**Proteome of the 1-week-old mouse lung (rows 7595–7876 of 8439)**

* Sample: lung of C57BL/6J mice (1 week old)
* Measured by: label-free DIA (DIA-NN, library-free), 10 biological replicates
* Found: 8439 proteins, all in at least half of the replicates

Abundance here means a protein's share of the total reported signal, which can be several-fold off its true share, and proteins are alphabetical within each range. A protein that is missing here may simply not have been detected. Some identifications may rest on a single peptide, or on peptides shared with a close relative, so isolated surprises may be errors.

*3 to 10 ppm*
* Protein AATF (Aatf)
* Bifunctional apoptosis regulator (Bfar)
* Complement component C6 (C6)
* Cyclin-L2 (Ccnl2)
* Collagen, type IV, alpha 6 (Col4a6)
* F-box/SPRY domain-containing protein 1 (Fbxo45)
* Glycerol-3-phosphate acyltransferase 4 (Gpat4)
* BLOC-2 complex member HPS3 (Hps3)
* Immunoglobulin heavy variable 5-16 (Ighv5-16)
* Histone-lysine N-methyltransferase 2D (Kmt2d)
* Leptin receptor (Lepr)
* Phosphatidate phosphatase LPIN1 (Lpin1)
* Phosphatidate phosphatase LPIN2 (Lpin2)
* Metallophosphoesterase MPPED2 (Mpped2)
* Neuron navigator 2 (Nav2)
* OTU domain-containing protein 5 (Otud5)
* GPI ethanolamine phosphate transferase 3, catalytic subunit (Pigo)
* DNA-directed RNA polymerase subunit (Polr3a)
* GTP-binding protein REM 2 (Rem2)
* Ral guanine nucleotide dissociation stimulator-like 1 (Rgl1)
* Required for meiotic nuclear division protein 1 homolog (Rmnd1)
* Ribosomal RNA-processing protein 7 homolog A (Rrp7a)
* Protein transport protein Sec61 subunit alpha isoform 2 (Sec61a2)
* Solute carrier family 66 member 3 (Slc66a3)
* TBC1 domain family member 20 (Tbc1d20)
* TRPM8 channel-associated factor 1 (Tcaf1)

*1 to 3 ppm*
* Phospholipid-transporting ATPase ABCA1 (Abca1)
* ATP-binding cassette sub-family A member 7 (Abca7)
* Protein ABHD13 (Abhd13)
* Tyrosine-protein kinase ABL1 (Abl1)
* Activator of basal transcription 1 (Abt1)
* Acyl-coenzyme A thioesterase 11 (Acot11)
* Actin-related protein 8 (Actr8)
* Adhesion G protein-coupled receptor L4 (Adgrl4)
* Activity-dependent neuroprotector homeobox protein 2 (Adnp2)
* Manganese-dependent ADP-ribose/CDP-alcohol diphosphatase (Adprm)
* AF4/FMR2 family member 1 (Aff1)
* UDP-N-acetylglucosamine transferase subunit ALG13 (Alg13)
* Aly/REF export factor 2 (Alyref2)
* Nuclear protein AMMECR1 (Ammecr1)
* Angiomotin-like protein 2 (Amotl2)
* Anaphase-promoting complex subunit 11 (Anapc11)
* Ankyrin repeat domain-containing protein 27 (Ankrd27)
* Adenine nucleotide translocase lysine N-methyltransferase (Antkmt)
* AP1AR (Ap1ar)
* AP-4 complex subunit beta-1 (Ap4b1)
* Aprataxin (Aptx)
* AT-rich interactive domain-containing protein 4B (Arid4b)
* Armadillo repeat-containing, X-linked 4 (Armcx4)
* Autophagy-related protein 2 homolog A (Atg2a)
* Serine-protein kinase ATM (Atm)
* Copper-transporting ATPase 2 (Atp7b)
* BBSome complex member BBS7 (Bbs7)
* Bcl-2-like protein 11 (Bcl2l11)
* Baculoviral IAP repeat-containing protein 2 (Birc2)
* Bone morphogenetic protein receptor type-1A (Bmpr1a)
* Cytoplasmic tyrosine-protein kinase BMX (Bmx)
* BCL2/adenovirus E1B 19 kDa protein-interacting protein 3 (Bnip3)
* Tyrosine-protein kinase BTK (Btk)
* Complement C1q tumor necrosis factor-related protein 6 (C1qtnf6)
* Voltage-dependent L-type calcium channel subunit alpha-1D (Cacna1d)
* Coiled-coil domain-containing protein 97 (Ccdc97)
* Cyclin-D1-binding protein 1 (Ccndbp1)
* CD180 antigen (Cd180)
* CD276 antigen (Cd276)
* Centrosomal protein of 68 kDa (Cep68)
* Chromodomain-helicase-DNA-binding protein 6 (Chd6)
* Choline kinase alpha (Chka)
* Connector enhancer of kinase suppressor of Ras 1 (Cnksr1)
* Coordinator of PRMT5 and differentiation stimulator (Coprs)
* Carboxypeptidase B2 (Cpb2)
* Cytoplasmic tRNA 2-thiolation protein 1 (Ctu1)
* Cytochrome c, testis-specific (Cyct)
* ATP-dependent DNA helicase DDX31 (Ddx31)
* Probable ATP-dependent RNA helicase DDX52 (Ddx52)
* DENN domain-containing protein 2D (Dennd2d)
* Microprocessor complex subunit DGCR8 (Dgcr8)
* DEAH (Asp-Glu-Ala-His) box polypeptide 37 (Dhx37)
* Protein diaphanous homolog 3 (Diaph3)
* Divergent protein kinase domain 1A (Dipk1a)
* Dixin (Dixdc1)
* Dynein axonemal light chain 1 (Dnal1)
* Deoxyribonuclease-1-like 1 (Dnase1l1)
* 2-(3-amino-3-carboxypropyl)histidine synthase subunit 2 (Dph2)
* Receptor-binding cancer antigen expressed on SiSo cells (Ebag9)
* Protein ecdysoneless homolog (Ecd)
* Protein EFR3 homolog B (Efr3b)
* Eukaryotic translation initiation factor 2-alpha kinase 3 (Eif2ak3)
* Enhancer of polycomb homolog 2 (Epc2)
* Ectopic P granules protein 5 homolog (Epg5)
* ETS domain-containing transcription factor ERF (Erf)
* Histone-lysine N-methyltransferase EZH2 (Ezh2)
* Proteinase-activated receptor 1 (F2r)
* Fibroleukin (Fgl2)
* Fin bud initiation factor homolog (Fibin)
* FAD-dependent oxidoreductase domain-containing protein 1 (Foxred1)
* Glutathione hydrolase 7 (Ggt7)
* RAB6-interacting golgin (Gorab)
* HAUS augmin-like complex subunit 3 (Haus3)
* HAUS augmin-like complex subunit 5 (Haus5)
* Host cell factor 2 (Hcfc2)
* Helicase-like transcription factor (Hltf)
* BLOC-2 complex member HPS5 (Hps5)
* Checkpoint protein HUS1 (Hus1)
* Interferon-induced protein with tetratricopeptide repeats 3 (Ifit3)
* Intraflagellar transport protein 74 homolog (Ift74)
* Insulin-like growth factor 1 (Igf1)
* Ig heavy chain V region 3-6 (Ighv3-6)
* Immunoglobulin kappa variable 12-46 (Igkv12-46)
* Protein ILRUN (Ilrun)
* Inner centromere protein (Incenp)
* INO80 complex subunit E (Ino80e)
* Interferon regulatory factor 8 (Irf8)
* Integrin beta-1-binding protein 1 (Itgb1bp1)
* Transcription factor JunD (Jund)
* Katanin p80 WD40 repeat-containing subunit B1 (Katnb1)
* Lysine-specific demethylase 3A (Kdm3a)
* Lysine-specific demethylase 5B (Kdm5b)
* Kinesin-like protein KIF15 (Kif15)
* Kinesin-like protein KIF23 (Kif23)
* Kinesin-like protein KIF2C (Kif2c)
* Kinesin-like protein KIFC3 (Kifc3)
* Kelch-like protein 11 (Klhl11)
* Kelch-like protein 25 (Klhl25)
* Histone-lysine N-methyltransferase 2B (Kmt2b)
* Protein KRI1 homolog (Kri1)
* KRR1 small subunit processome component homolog (Krr1)
* Lethal(3)malignant brain tumor-like protein 3 (L3mbtl3)
* Lysosomal cobalamin transport escort protein LMBD1 (Lmbrd1)
* Leucine-rich melanocyte differentiation-associated protein (Lrmda)
* Leucine-rich repeat-containing protein 17 (Lrrc17)
* Leucine-rich repeat-containing protein 58 (Lrrc58)
* Leucine-rich repeat-containing protein 75A (Lrrc75a)
* E3 ubiquitin-protein ligase LRSAM1 (Lrsam1)
* Lymphocyte antigen 6A-2/6E-1 (Ly6a)
* Leucine zipper putative tumor suppressor 2 (Lzts2)
* MAP kinase-activated protein kinase 3 (Mapkapk3)
* Methionine--tRNA ligase, mitochondrial (Mars2)
* Nucleotidyltransferase MB21D2 (Mb21d2)
* Mannose-binding protein C (Mbl2)
* MBT domain-containing protein 1 (Mbtd1)
* Mast cell-expressed membrane protein 1 (Mcemp1)
* Mucolipin-1 (Mcoln1)
* Male-enhanced antigen 1 (Mea1)
* Mediator of RNA polymerase II transcription subunit 8 (Med8)
* Hepatocyte growth factor receptor (Met)
* tRNA N(3)-cytidine methyltransferase METTL2 (Mettl2)
* MIT domain-containing protein 1 (Mitd1)
* DNA mismatch repair protein Mlh1 (Mlh1)
* Protein AF-10 (Mllt10)
* MOB kinase activator 3A (Mob3a)
* Large ribosomal subunit protein bL33m (Mrpl33)
* Large ribosomal subunit protein mL63 (Mrpl57)
* DNA mismatch repair protein Msh3 (Msh3)
* Microtubule cross-linking factor 1 (Mtcl1)
* Metaxin (Mtx3)
* NEDD4-binding protein 1 (N4bp1)
* Nebulette (Nebl)
* Endonuclease 8-like 3 (Neil3)
* Serine/threonine-protein kinase Nek1 (Nek1)
* Nuclear factor of activated T-cells, cytoplasmic 3 (Nfatc3)
* Nuclear factor related to kappa-B-binding protein (Nfrkb)
* Nuclear transcription factor Y subunit alpha (Nfya)
* NKAP domain-containing 1 (Nkapd1)
* NK-tumor recognition protein (Nktr)
* Nucleoside diphosphate kinase homolog 5 (Nme5)
* Nucleolar complex protein 4 homolog (Noc4l)
* Nucleolar MIF4G domain-containing protein 1 (Nom1)
* Kinetochore-associated protein NSL1 homolog (Nsl1)
* E3 SUMO-protein ligase NSE2 (Nsmce2)
* Non-structural maintenance of chromosomes element 3 homolog (Nsmce3)
* N-glycosylase/DNA lyase (Ogg1)
* Olfactory receptor (Or4c102)
* Origin recognition complex subunit 5 (Orc5)
* Oncostatin-M-specific receptor subunit beta (Osmr)
* Protein-arginine deiminase type-4 (Padi4)
* Progestin and adipoQ receptor family member 4 (Paqr4)
* POZ (BTB) and AT hook-containing zinc finger 1 (Patz1)
* Protocadherin-12 (Pcdh12)
* Pecanex-like protein 3 (Pcnx3)
* Purkinje cell protein 4-like protein 1 (Pcp4l1)
* Peroxisomal ATPase PEX6 (Pex6)
* Peroxisomal targeting signal 2 receptor (Pex7)
* PHD finger protein 1 (Phf1)
* GPI ethanolamine phosphate transferase 1 (Pign)
* E3 ubiquitin-protein ligase Praja-2 (Pja2)
* Homeobox protein PKNOX1 (Pknox1)
* 1-phosphatidylinositol 4,5-bisphosphate phosphodiesterase beta-2 (Plcb2)
* Pleckstrin homology domain-containing family G member 5 (Plekhg5)
* Pleckstrin homology domain-containing family J member 1 (Plekhj1)
* Purine nucleoside phosphorylase (Pnp2)
* DNA-directed RNA polymerase III subunit RPC5 (Polr3e)
* Protein phosphatase 1L (Ppm1l)
* PR domain zinc finger protein 10 (Prdm10)
* Pre-mRNA-splicing factor 18 (Prpf18)
* Proline-rich protein 12 (Prr12)
* Protein tyrosine phosphatase type IVA 3 (Ptp4a3)
* Mitochondrial protein C2orf69 homolog (Q9D9H8)
* Coiled-coil domain-containing protein R3HCC1L (R3hcc1l)
* Helicase ARIP4 (Rad54l2)
* Ras-specific guanine nucleotide-releasing factor RalGPS2 (Ralgps2)
* Ribokinase (Rbks)
* Retinoblastoma-like protein 1 (Rbl1)
* RNA-binding protein 45 (Rbm45)
* RNA-binding motif protein, X-linked 2 (Rbmx2)
* Rho family-interacting cell polarization regulator 2 (Ripor2)
* Putative RNA polymerase II subunit B1 CTD phosphatase Rpap2 (Rpap2)
* Ribosomal protein S6 kinase delta-1 (Rps6kc1)
* Repetin (Rptn)
* Round spermatid basic protein 1-like (Rsbn1l)
* Probable ribosome biogenesis protein RLP24 (Rsl24d1)
* Radial spoke head protein 9 homolog (Rsph9)
* Histone deacetylase complex subunit SAP30 (Sap30)
* Succinate dehydrogenase assembly factor 4, mitochondrial (Sdhaf4)
* Semaphorin-4D (Sema4d)
* SH3-containing GRB2-like protein 3-interacting protein 1 (Sgip1)
* E3 ubiquitin-protein ligase SH3RF1 (Sh3rf1)
* SH2 domain-containing adapter protein B (Shb)
* E3 ubiquitin-protein ligase SHPRH (Shprh)
* Solute carrier family 12 member 6 (Slc12a6)
* Monocarboxylate transporter 11 (Slc16a11)
* Monocarboxylate transporter 4 (Slc16a3)
* Proton myo-inositol cotransporter (Slc2a13)
* Solute carrier family 2, facilitated glucose transporter member 4 (Slc2a4)
* Zinc transporter ZIP1 (Slc39a1)
* Metal cation symporter ZIP14 (Slc39a14)
* Large neutral amino acids transporter small subunit 4 (Slc43a2)
* Sodium-driven chloride bicarbonate exchanger (Slc4a10)
* Sodium bicarbonate cotransporter 3 (Slc4a7)
* Sodium/hydrogen exchanger 8 (Slc9a8)
* Acid sphingomyelinase-like phosphodiesterase 3b (Smpdl3b)
* Transcription factor SOX-17 (Sox17)
* Signal transducer and activator of transcription 5A (Stat5a)
* Double-stranded RNA-binding protein Staufen homolog 2 (Stau2)
* Small ubiquitin-related modifier 3 (Sumo3)
* Small vasohibin-binding protein (Svbp)
* Taste receptor type 2 member 123 (Tas2r123)
* Transcription factor 20 (Tcf20)
* Thrombospondin-2 (Thbs2)
* Thrombospondin type-1 domain-containing protein 4 (Thsd4)
* Transmembrane protein 237 (Tmem237)
* TNFAIP3-interacting protein 2 (Tnip2)
* Activated CDC42 kinase 1 (Tnk2)
* Trinucleotide repeat-containing gene 6C protein (Tnrc6c)
* Zinc finger protein RFP (Trim27)
* E3 ubiquitin-protein ligase Trim36 (Trim36)
* Tripartite motif-containing 55 (Trim55)
* Mitochondrial tRNA-specific 2-thiouridylase 1 (Trmu)
* Zinc finger transcription factor Trps1 (Trps1)
* Pseudouridylate synthase TRUB1 (Trub1)
* tRNA-splicing endonuclease subunit Sen15 (Tsen15)
* tRNA-splicing endonuclease subunit Sen2 (Tsen2)
* Tetratricopeptide repeat protein 19, mitochondrial (Ttc19)
* Transcription termination factor 1 (Ttf1)
* Tubulin polyglutamylase TTLL11 (Ttll11)
* Protein tweety homolog 3 (Ttyh3)
* Tumor suppressor candidate gene 1 protein homolog (Tusc1)
* tRNA wybutosine-synthesizing protein 3 homolog (Tyw3)
* Ubiquitin-conjugating enzyme E2 B (Ube2b)
* Ceramide glucosyltransferase (Ugcg)
* Serine/threonine-protein kinase ULK1 (Ulk1)
* URB2 ribosome biogenesis 2 homolog (S. cerevisiae) (Urb2)
* WD repeat and FYVE domain-containing protein 2 (Wdfy2)
* WD repeat-containing protein 35 (Wdr35)
* WD repeat-containing protein 54 (Wdr54)
* WD repeat-containing protein 76 (Wdr76)
* Wilms tumor protein 1-interacting protein (Wtip)
* XK-related protein 5 (Xkr5)
* Threonylcarbamoyl-AMP synthase (Yrdc)
* Zinc finger and BTB domain-containing protein 1 (Zbtb1)
* Zinc finger CCHC domain-containing protein 3 (Zcchc3)
* AN1-type zinc finger protein 3 (Zfand3)
* AN1-type zinc finger protein 5 (Zfand5)
* Zinc finger protein 362 (Zfp362)
* Zinc finger protein 651 (Zfp651)
* Zinc finger FYVE domain-containing protein 26 (Zfyve26)
* Zinc finger FYVE domain-containing protein (Zfyve9)
* Zinc finger protein 219 (Znf219)
* Zinc finger protein 280C (Znf280c)
* Zinc finger protein 318 (Znf318)
* E3 ubiquitin-protein ligase ZNRF2 (Znrf2)
* Protein zwilch homolog (Zwilch)